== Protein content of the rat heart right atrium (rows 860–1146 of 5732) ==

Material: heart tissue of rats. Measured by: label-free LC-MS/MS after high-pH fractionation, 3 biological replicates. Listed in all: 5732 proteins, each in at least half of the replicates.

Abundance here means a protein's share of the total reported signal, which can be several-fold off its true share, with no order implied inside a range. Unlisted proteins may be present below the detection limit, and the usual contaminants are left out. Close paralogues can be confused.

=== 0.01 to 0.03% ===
{"symbol": "\"SEPT8\"", "protein": "septin 7"}
{"symbol": "Aak1", "protein": "AP2 associated kinase 1"}
{"symbol": "Aars1", "protein": "Alanine--tRNA ligase, cytoplasmic"}
{"symbol": "Aarsd1", "protein": "Alanyl-tRNA editing protein Aarsd1"}
{"symbol": "Acad10", "protein": "acyl-CoA dehydrogenase family, member 10"}
{"symbol": "Acsf3", "protein": "acyl-CoA synthetase family member 3"}
{"symbol": "Actn1", "protein": "actinin, alpha 1"}
{"symbol": "Actr2", "protein": "ARP2 actin-related protein 2 homolog (yeast)"}
{"symbol": "Acyp2", "protein": "acylphosphatase 2, muscle type"}
{"symbol": "Add3", "protein": "Gamma-adducin"}
{"symbol": "Agk", "protein": "acylglycerol kinase"}
{"symbol": "Agt", "protein": "angiotensinogen (serpin peptidase inhibitor, clade A, member 8)"}
{"symbol": "Ahsa1", "protein": "AHA1, activator of heat shock 90kDa protein ATPase homolog 1 (yeast)"}
{"symbol": "Aimp1", "protein": "aminoacyl tRNA synthetase complex-interacting multifunctional protein 1"}
{"symbol": "Ak4", "protein": "adenylate kinase 4"}
{"symbol": "Akap2", "protein": "A kinase (PRKA) anchor protein 2"}
{"symbol": "Akr7a2", "protein": "aldo-keto reductase family 7, member A2 (aflatoxin aldehyde reductase)"}
{"symbol": "Anp32b", "protein": "Acidic leucine-rich nuclear phosphoprotein 32 family member B"}
{"symbol": "Ap2a1", "protein": "adaptor-related protein complex 2, alpha 1 subunit"}
{"symbol": "Apeh", "protein": "acylaminoacyl-peptide hydrolase"}
{"symbol": "Apoo", "protein": "apolipoprotein O"}
{"symbol": "Arfgef1", "protein": "ADP-ribosylation factor guanine nucleotide-exchange factor 1(brefeldin A-inhibited)"}
{"symbol": "Arl6ip5", "protein": "PRA1 family protein 3"}
{"symbol": "Asah1", "protein": "N-acylsphingosine amidohydrolase (acid ceramidase) 1"}
{"symbol": "Atp5if1", "protein": "ATPase inhibitor, mitochondrial"}
{"symbol": "Atp6v1b2", "protein": "V-type proton ATPase subunit B, brain isoform"}
{"symbol": "Blmh", "protein": "bleomycin hydrolase"}
{"symbol": "Blvra", "protein": "biliverdin reductase A"}
{"symbol": "Bphl", "protein": "biphenyl hydrolase-like (serine hydrolase)"}
{"symbol": "Bpnt1", "protein": "3(2), 5-bisphosphate nucleotidase 1"}
{"symbol": "Bsg", "protein": "Basigin"}
{"symbol": "C4a", "protein": "complement component 4A (Rodgers blood group)"}
{"symbol": "Cacna2d1", "protein": "calcium channel, voltage-dependent, alpha2/delta subunit 1"}
{"symbol": "Cast", "protein": "calpastatin"}
{"symbol": "Cdc37", "protein": "cell division cycle 37"}
{"symbol": "Cdc42", "protein": "Cell division control protein 42 homolog"}
{"symbol": "Ckap5", "protein": "cytoskeleton associated protein 5"}
{"symbol": "Cmbl", "protein": "Carboxymethylenebutenolidase homolog"}
{"symbol": "Cobll1", "protein": "cordon-bleu WH2 repeat protein-like 1"}
{"symbol": "Col15a1", "protein": "collagen, type XV, alpha 1"}
{"symbol": "Col18a1", "protein": "collagen, type XVIII, alpha 1"}
{"symbol": "Comt", "protein": "Catechol O-methyltransferase"}
{"symbol": "Cops2", "protein": "COP9 signalosome subunit 2"}
{"symbol": "Cops3", "protein": "COP9 signalosome subunit 3"}
{"symbol": "Coq3", "protein": "Ubiquinone biosynthesis O-methyltransferase, mitochondrial"}
{"symbol": "Coq5", "protein": "2-methoxy-6-polyprenyl-1,4-benzoquinol methylase, mitochondrial"}
{"symbol": "Coq7", "protein": "NADPH-dependent 3-demethoxyubiquinone 3-hydroxylase, mitochondrial"}
{"symbol": "Cox6a2", "protein": "cytochrome c oxidase subunit VIa polypeptide 2"}
{"symbol": "Cox7c", "protein": "Cytochrome c oxidase subunit 7C, mitochondrial"}
{"symbol": "Cpe", "protein": "carboxypeptidase E"}
{"symbol": "Crip1", "protein": "Cysteine-rich protein 1"}
{"symbol": "Crk", "protein": "Adapter molecule crk"}
{"symbol": "Csde1", "protein": "cold shock domain containing E1, RNA binding"}
{"symbol": "Ctbp1", "protein": "C-terminal binding protein 1"}
{"symbol": "Ctnnd1", "protein": "catenin (cadherin associated protein), delta 1"}
{"symbol": "Ctsb", "protein": "cathepsin B"}
{"symbol": "Cul1", "protein": "cullin 1"}
{"symbol": "Cul4a", "protein": "cullin 4A"}
{"symbol": "Cyb5a", "protein": "cytochrome b5 type A (microsomal)"}
{"symbol": "Dcxr", "protein": "dicarbonyl L-xylulose reductase"}
{"symbol": "Ddah2", "protein": "dimethylarginine dimethylaminohydrolase 2"}
{"symbol": "Ddost", "protein": "dolichyl-diphosphooligosaccharide-protein glycosyltransferase"}
{"symbol": "Dhrs4", "protein": "Dehydrogenase/reductase SDR family member 4"}
{"symbol": "Dhx9", "protein": "DEAH (Asp-Glu-Ala-His) box helicase 9"}
{"symbol": "Dpp3", "protein": "Dipeptidyl peptidase 3"}
{"symbol": "Dtna", "protein": "dystrobrevin, alpha"}
{"symbol": "Dusp3", "protein": "dual specificity phosphatase 3"}
{"symbol": "Dynll1", "protein": "Dynein light chain 1, cytoplasmic"}
{"symbol": "Echdc2", "protein": "enoyl CoA hydratase domain containing 2"}
{"symbol": "Eef1b2", "protein": "Elongation factor 1-beta"}
{"symbol": "Ehbp1l1", "protein": "EH domain binding protein 1-like 1"}
{"symbol": "Eif2s1", "protein": "Eukaryotic translation initiation factor 2 subunit 1"}
{"symbol": "Eif3b", "protein": "Eukaryotic translation initiation factor 3 subunit B"}
{"symbol": "Eif3c", "protein": "Eukaryotic translation initiation factor 3 subunit C"}
{"symbol": "Eif3h", "protein": "eukaryotic translation initiation factor 3 subunit H-like"}
{"symbol": "Eif3j", "protein": "eukaryotic translation initiation factor 3, subunit J"}
{"symbol": "Eif3m", "protein": "eukaryotic translation initiation factor 3, subunit M"}
{"symbol": "Eif4a1", "protein": "eukaryotic translation initiation factor 4A1"}
{"symbol": "Eif4b", "protein": "eukaryotic translation initiation factor 4B"}
{"symbol": "Eif5", "protein": "Eukaryotic translation initiation factor 5"}
{"symbol": "Eml2", "protein": "echinoderm microtubule associated protein like 2"}
{"symbol": "ENSRNOG00000027694", "protein": "ribosomal protein S7-like"}
{"symbol": "ENSRNOG00000028021", "protein": "similar to ribosomal protein S13"}
{"symbol": "ENSRNOG00000038678", "protein": "ribosomal protein L35a-like"}
{"symbol": "ENSRNOG00000046269", "protein": "nuclear migration protein nudC-like"}
{"symbol": "ENSRNOG00000049677", "protein": "Uncharacterized protein"}
{"symbol": "Esyt1", "protein": "extended synaptotagmin-like protein 1"}
{"symbol": "Etf1", "protein": "Eukaryotic peptide chain release factor subunit 1"}
{"symbol": "F13a1", "protein": "coagulation factor XIII, A1 polypeptide"}
{"symbol": "Fam162a", "protein": "family with sequence similarity 162, member A"}
{"symbol": "Farsb", "protein": "phenylalanyl-tRNA synthetase, beta subunit"}
{"symbol": "Fis1", "protein": "Mitochondrial fission 1 protein"}
{"symbol": "Fn1", "protein": "fibronectin 1"}
{"symbol": "Fyco1", "protein": "FYVE and coiled-coil domain containing 1"}
{"symbol": "G3bp1", "protein": "GTPase activating protein (SH3 domain) binding protein 1"}
{"symbol": "Gars", "protein": "glycyl-tRNA synthetase"}
{"symbol": "Gart", "protein": "phosphoribosylglycinamide formyltransferase"}
{"symbol": "Gbe1", "protein": "glucan (1,4-alpha-), branching enzyme 1"}
{"symbol": "Gcn1l1", "protein": "GCN1 general control of amino-acid synthesis 1-like 1 (yeast)"}
{"symbol": "Glg1", "protein": "golgi glycoprotein 1"}
{"symbol": "Glod4", "protein": "glyoxalase domain containing 4"}
{"symbol": "Gmpr", "protein": "guanosine monophosphate reductase"}
{"symbol": "Gnao1", "protein": "Guanine nucleotide-binding protein G(o) subunit alpha"}
{"symbol": "Golgb1", "protein": "golgin B1"}
{"symbol": "Gpc4", "protein": "glypican 4"}
{"symbol": "Gpd1", "protein": "glycerol-3-phosphate dehydrogenase 1 (soluble)"}
{"symbol": "Gpx4", "protein": "glutathione peroxidase 4"}
{"symbol": "Grpel1", "protein": "GrpE protein homolog 1, mitochondrial"}
{"symbol": "Grtp1", "protein": "growth hormone regulated TBC protein 1"}
{"symbol": "Gspt1", "protein": "G1 to S phase transition 1"}
{"symbol": "Gstm7", "protein": "Glutathione S-transferase Mu 7"}
{"symbol": "Gsto1", "protein": "glutathione S-transferase omega 1"}
{"symbol": "Gstt2", "protein": "glutathione S-transferase, theta 2"}
{"symbol": "Herc4", "protein": "HECT and RLD domain containing E3 ubiquitin protein ligase 4"}
{"symbol": "Hist1h1b", "protein": "histone cluster 1, H1b"}
{"symbol": "Hnrnpa0", "protein": "heterogeneous nuclear ribonucleoprotein A0"}
{"symbol": "Hnrnpc", "protein": "heterogeneous nuclear ribonucleoproteins C1/C2-like"}
{"symbol": "Hnrnpr", "protein": "heterogeneous nuclear ribonucleoprotein R"}
{"symbol": "Hnrnpul2", "protein": "heterogeneous nuclear ribonucleoprotein U-like 2"}
{"symbol": "Hp1bp3", "protein": "heterochromatin protein 1, binding protein 3"}
{"symbol": "Hsd17b8", "protein": "hydroxysteroid (17-beta) dehydrogenase 8"}
{"symbol": "Hspb7", "protein": "heat shock protein B7"}
{"symbol": "Huwe1", "protein": "HECT, UBA and WWE domain containing 1"}
{"symbol": "Iars2", "protein": "isoleucyl-tRNA synthetase 2, mitochondrial"}
{"symbol": "Ide", "protein": "insulin degrading enzyme"}
{"symbol": "Idh1", "protein": "isocitrate dehydrogenase 1 (NADP+), soluble"}
{"symbol": "Ighg3", "protein": "Immunoglobulin heavy constant gamma 3"}
{"symbol": "Ighm", "protein": "Uncharacterized protein"}
{"symbol": "Impdh2", "protein": "IMP (inosine 5-monophosphate) dehydrogenase 2"}
{"symbol": "Isoc1", "protein": "isochorismatase domain containing 1"}
{"symbol": "Jph2", "protein": "Junctophilin-2"}
{"symbol": "Khsrp", "protein": "KH-type splicing regulatory protein"}
{"symbol": "Krt8", "protein": "Keratin, type II cytoskeletal 8"}
{"symbol": "Lancl1", "protein": "LanC lantibiotic synthetase component C-like 1 (bacterial)"}
{"symbol": "Lnpep", "protein": "Leucyl-cystinyl aminopeptidase"}
{"symbol": "LOC297568", "protein": "alpha-1-inhibitor III"}
{"symbol": "LOC689899", "protein": "similar to 60S ribosomal protein L23a"}
{"symbol": "Lpl", "protein": "lipoprotein lipase"}
{"symbol": "Lpp", "protein": "LIM domain containing preferred translocation partner in lipoma"}
{"symbol": "Lrp1", "protein": "Prolow-density lipoprotein receptor-related protein 1"}
{"symbol": "Lrrc59", "protein": "Leucine-rich repeat-containing protein 59"}
{"symbol": "Manf", "protein": "mesencephalic astrocyte-derived neurotrophic factor"}
{"symbol": "Map1b", "protein": "Microtubule-associated protein 1B"}
{"symbol": "Mapt", "protein": "microtubule-associated protein tau"}
{"symbol": "Marcks", "protein": "myristoylated alanine rich protein kinase C substrate"}
{"symbol": "Mars", "protein": "methionyl-tRNA synthetase"}
{"symbol": "Mcee", "protein": "methylmalonyl CoA epimerase"}
{"symbol": "Mecp2", "protein": "methyl CpG binding protein 2"}
{"symbol": "Mfn1", "protein": "mitofusin 1"}
{"symbol": "Mlip", "protein": "Protein Mlip"}
{"symbol": "Mpc1", "protein": "mitochondrial pyruvate carrier 1"}
{"symbol": "Mrpl12", "protein": "mitochondrial ribosomal protein L12"}
{"symbol": "Mt-nd5", "protein": "NADH-ubiquinone oxidoreductase chain 5"}
{"symbol": "Mylk", "protein": "myosin light chain kinase"}
{"symbol": "Myo18a", "protein": "myosin XVIIIa"}
{"symbol": "Mypn", "protein": "myopalladin"}
{"symbol": "Nampt", "protein": "Nicotinamide phosphoribosyltransferase"}
{"symbol": "Nans", "protein": "N-acetylneuraminic acid synthase"}
{"symbol": "Ndufb11", "protein": "NADH dehydrogenase (ubiquinone) 1 beta subcomplex, 11"}
{"symbol": "Ndufb3", "protein": "NADH dehydrogenase (ubiquinone) 1 beta subcomplex 3-like"}
{"symbol": "Ndufb5", "protein": "NADH dehydrogenase (ubiquinone) 1 beta subcomplex, 5"}
{"symbol": "Ndufb8", "protein": "NADH dehydrogenase (ubiquinone) 1 beta subcomplex 8"}
{"symbol": "Nebl", "protein": "LIM zinc-binding domain-containing Nebulette-like"}
{"symbol": "Nedd4", "protein": "neural precursor cell expressed, developmentally down-regulated 4, E3 ubiquitin protein ligase"}
{"symbol": "Nfs1", "protein": "NFS1 cysteine desulfurase"}
{"symbol": "Nono", "protein": "Non-POU domain-containing octamer-binding protein"}
{"symbol": "Npm1", "protein": "nucleophosmin (nucleolar phosphoprotein B23, numatrin)"}
{"symbol": "Nt5c2", "protein": "5-nucleotidase, cytosolic II"}
{"symbol": "Nucb2", "protein": "nucleobindin 2"}
{"symbol": "Numa1", "protein": "nuclear mitotic apparatus protein 1"}
{"symbol": "Nutf2", "protein": "nuclear transport factor 2"}
{"symbol": "Ociad1", "protein": "OCIA domain containing 1"}
{"symbol": "Oplah", "protein": "5-oxoprolinase (ATP-hydrolysing)"}
{"symbol": "Orm1", "protein": "orosomucoid 1"}
{"symbol": "Oxsm", "protein": "3-oxoacyl-ACP synthase, mitochondrial"}
{"symbol": "Pacs1", "protein": "Phosphofurin acidic cluster sorting protein 1"}
{"symbol": "Pacsin2", "protein": "protein kinase C and casein kinase substrate in neurons 2"}
{"symbol": "Pacsin3", "protein": "protein kinase C and casein kinase substrate in neurons 3"}
{"symbol": "Pafah1b2", "protein": "platelet-activating factor acetylhydrolase 1b, catalytic subunit 2"}
{"symbol": "Pak2", "protein": "Serine/threonine-protein kinase PAK 2"}
{"symbol": "Palld", "protein": "palladin, cytoskeletal associated protein"}
{"symbol": "Parp1", "protein": "Poly [ADP-ribose] polymerase 1"}
{"symbol": "Parva", "protein": "parvin, alpha"}
{"symbol": "Pdcd5", "protein": "programmed cell death 5"}
{"symbol": "Pdp1", "protein": "pyruvate dehyrogenase phosphatase catalytic subunit 1"}
{"symbol": "Pdpr", "protein": "pyruvate dehydrogenase phosphatase regulatory subunit"}
{"symbol": "Perm1", "protein": "PPARGC1 and ESRR induced regulator, muscle 1"}
{"symbol": "Pfas", "protein": "phosphoribosylformylglycinamidine synthase"}
{"symbol": "Pgp", "protein": "phosphoglycolate phosphatase"}
{"symbol": "Pitpna", "protein": "Phosphatidylinositol transfer protein alpha isoform"}
{"symbol": "Plaa", "protein": "Phospholipase A-2-activating protein"}
{"symbol": "Pmpcb", "protein": "peptidase (mitochondrial processing) beta"}
{"symbol": "Pnpt1", "protein": "polyribonucleotide nucleotidyltransferase 1"}
{"symbol": "Podn", "protein": "sterol carrier protein 2"}
{"symbol": "Pon1", "protein": "paraoxonase 1"}
{"symbol": "Ppa1", "protein": "pyrophosphatase (inorganic) 1"}
{"symbol": "Ppm1a", "protein": "protein phosphatase, Mg2+/Mn2+ dependent, 1A"}
{"symbol": "Ppp1r3a", "protein": "protein phosphatase 1, regulatory subunit 3A"}
{"symbol": "Ppp1r7", "protein": "protein phosphatase 1, regulatory subunit 7"}
{"symbol": "Ppp2r2a", "protein": "Serine/threonine-protein phosphatase 2A 55 kDa regulatory subunit B alpha isoform"}
{"symbol": "Prkaa2", "protein": "protein kinase, AMP-activated, alpha 2 catalytic subunit"}
{"symbol": "Prkag2", "protein": "protein kinase, AMP-activated, gamma 2 non-catalytic subunit"}
{"symbol": "Prkcsh", "protein": "protein kinase C substrate 80K-H"}
{"symbol": "Prosc", "protein": "proline synthetase co-transcribed homolog (bacterial)"}
{"symbol": "Prps1", "protein": "phosphoribosyl pyrophosphate synthetase 1"}
{"symbol": "Psmb2", "protein": "Proteasome subunit beta type-2"}
{"symbol": "Psmb3", "protein": "proteasome (prosome, macropain) subunit, beta type 3"}
{"symbol": "Psmd14", "protein": "proteasome (prosome, macropain) 26S subunit, non-ATPase, 14"}
{"symbol": "Psmd5", "protein": "proteasome (prosome, macropain) 26S subunit, non-ATPase, 5"}
{"symbol": "Psmd8", "protein": "proteasome (prosome, macropain) 26S subunit, non-ATPase, 8"}
{"symbol": "Psme2", "protein": "Proteasome activator complex subunit 2"}
{"symbol": "Ptges2", "protein": "prostaglandin E synthase 2"}
{"symbol": "Ptges3", "protein": "prostaglandin E synthase 3 (cytosolic)"}
{"symbol": "Ptgfrn", "protein": "prostaglandin F2 receptor inhibitor"}
{"symbol": "Rab5b", "protein": "RAB5B, member RAS oncogene family"}
{"symbol": "Rad23b", "protein": "UV excision repair protein RAD23 homolog B"}
{"symbol": "Ranbp2", "protein": "E3 SUMO-protein ligase RanBP2-like"}
{"symbol": "Rpl11", "protein": "ribosomal protein L11"}
{"symbol": "Rpl13a", "protein": "ribosomal protein L13A"}
{"symbol": "Rpl15", "protein": "Large ribosomal subunit protein eL15"}
{"symbol": "Rpl18a", "protein": "Large ribosomal subunit protein eL20"}
{"symbol": "Rpl19", "protein": "Large ribosomal subunit protein eL19"}
{"symbol": "Rpl22l2", "protein": "ribosomal protein L22-like 2"}
{"symbol": "Rpl32", "protein": "Large ribosomal subunit protein eL32"}
{"symbol": "Rpl34", "protein": "ribosomal protein L34"}
{"symbol": "Rpl36", "protein": "ribosomal protein L36"}
{"symbol": "Rplp1", "protein": "Large ribosomal subunit protein P1"}
{"symbol": "Rps11", "protein": "Small ribosomal subunit protein uS17"}
{"symbol": "Rps21", "protein": "ribosomal protein S21"}
{"symbol": "Rtn2", "protein": "Reticulon-2"}
{"symbol": "Rtn4ip1", "protein": "reticulon 4 interacting protein 1"}
{"symbol": "Ruvbl2", "protein": "RuvB-like AAA ATPase 2"}
{"symbol": "S100a6", "protein": "Protein S100-A6"}
{"symbol": "Sacm1l", "protein": "SAC1 suppressor of actin mutations 1-like (yeast)"}
{"symbol": "Sars1", "protein": "Serine--tRNA ligase, cytoplasmic"}
{"symbol": "Scamp1", "protein": "secretory carrier membrane protein 1"}
{"symbol": "Sccpdh", "protein": "Saccharopine dehydrogenase-like oxidoreductase"}
{"symbol": "Sec22b", "protein": "Vesicle-trafficking protein SEC22b"}
{"symbol": "Serbp1", "protein": "Serpine1 mRNA binding protein 1"}
{"symbol": "Serpind1", "protein": "Heparin cofactor 2"}
{"symbol": "Serpinf1", "protein": "serpin peptidase inhibitor, clade F (alpha-2 antiplasmin, pigment epithelium derived factor), member 1"}
{"symbol": "Set", "protein": "protein kinase N3"}
{"symbol": "Snca", "protein": "synuclein, alpha (non A4 component of amyloid precursor)"}
{"symbol": "Snrnp200", "protein": "U5 small nuclear ribonucleoprotein 200 kDa helicase"}
{"symbol": "Snrpd3", "protein": "small nuclear ribonucleoprotein D3"}
{"symbol": "Snta1", "protein": "syntrophin, alpha 1"}
{"symbol": "Snx2", "protein": "sorting nexin 2"}
{"symbol": "Sord", "protein": "sorbitol dehydrogenase"}
{"symbol": "Sparc", "protein": "secreted protein, acidic, cysteine-rich (osteonectin)"}
{"symbol": "Sri", "protein": "sorcin"}
{"symbol": "Stat3", "protein": "Signal transducer and activator of transcription 3"}
{"symbol": "Stmn1", "protein": "stathmin 1"}
{"symbol": "Strap", "protein": "Serine-threonine kinase receptor-associated protein"}
{"symbol": "Syne1", "protein": "spectrin repeat containing, nuclear envelope 1"}
{"symbol": "Synpo2", "protein": "synaptopodin 2"}
{"symbol": "Tagln", "protein": "transgelin"}
{"symbol": "Tardbp", "protein": "TAR DNA binding protein"}
{"symbol": "Tgfbi", "protein": "transforming growth factor, beta induced"}
{"symbol": "Tgm2", "protein": "Protein-glutamine gamma-glutamyltransferase 2"}
{"symbol": "Thop1", "protein": "Thimet oligopeptidase"}
{"symbol": "Timm50", "protein": "similar to translocase of inner mitochondrial membrane 50 homolog"}
{"symbol": "Timm8a1", "protein": "translocase of inner mitochondrial membrane 8 homolog A1 (yeast)"}
{"symbol": "Timm9", "protein": "Mitochondrial import inner membrane translocase subunit Tim9"}
{"symbol": "Tmpo", "protein": "Lamina-associated polypeptide 2, isoform beta"}
{"symbol": "Tom1", "protein": "target of myb1 (chicken)"}
{"symbol": "Tomm34", "protein": "translocase of outer mitochondrial membrane 34"}
{"symbol": "Tomm70", "protein": "Mitochondrial import receptor subunit TOM70"}
{"symbol": "Tpr", "protein": "translocated promoter region, nuclear basket protein"}
{"symbol": "Trim28", "protein": "Transcription intermediary factor 1-beta"}
{"symbol": "Ttr", "protein": "transthyretin"}
{"symbol": "Tubb2a", "protein": "tubulin, beta 2A class IIa"}
{"symbol": "Twf2", "protein": "twinfilin actin-binding protein 2"}
{"symbol": "Txndc5", "protein": "thioredoxin domain containing 5 (endoplasmic reticulum)"}
{"symbol": "Ube2v1", "protein": "ubiquitin-conjugating enzyme E2 variant 1"}
{"symbol": "Ufm1", "protein": "ubiquitin-fold modifier 1"}
{"symbol": "Uggt1", "protein": "UDP-glucose:glycoprotein glucosyltransferase 1"}
{"symbol": "Upf1", "protein": "UPF1 regulator of nonsense transcripts homolog (yeast)"}
{"symbol": "Usp14", "protein": "ubiquitin specific peptidase 14 (tRNA-guanine transglycosylase)"}
{"symbol": "Usp24", "protein": "ubiquitin specific peptidase 24"}
{"symbol": "Usp9x", "protein": "ubiquitin specific peptidase 9, X-linked"}
{"symbol": "Vamp3", "protein": "vesicle-associated membrane protein 3"}
{"symbol": "Vps13c", "protein": "vacuolar protein sorting 13C (yeast)"}
{"symbol": "Vps26a", "protein": "vacuolar protein sorting 26 homolog A (S. pombe)"}
{"symbol": "Xpo1", "protein": "exportin 1"}
{"symbol": "Yars", "protein": "tyrosyl-tRNA synthetase"}

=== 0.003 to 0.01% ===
{"gene": "Fxr1", "name": "rCG41429-like"}
{"gene": "Ptbp1", "name": "polypyrimidine tract binding protein 1"}